MESDC2, LDLR chaperone MESD in Gallus gallus

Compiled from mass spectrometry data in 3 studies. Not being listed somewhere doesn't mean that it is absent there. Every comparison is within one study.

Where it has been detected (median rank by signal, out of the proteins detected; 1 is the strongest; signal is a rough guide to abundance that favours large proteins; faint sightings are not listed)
* chondrogenic micromass culture | rank 2000 of 5900 (1 study)
* embryonic fibroblasts | rank 1500 of 2300 (1 study)

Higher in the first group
* day 15 vs day 1 of chondrogenic culture — chondrogenic micromass cultures from chicken embryonic limb bud chondroprogenitor cells — 1.7× (n=3)
* day 6 vs day 1 of chondrogenic culture — chondrogenic micromass cultures from chicken embryonic limb bud chondroprogenitor cells — 1.6× (n=3)

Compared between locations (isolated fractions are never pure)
* migrasomes (collagen) vs cell body — Gallus gallus embryo cells — 2.7× higher (n=3)
* migrasomes (trypsin) vs cell body — Gallus gallus embryo cells — 2.6× higher (n=2)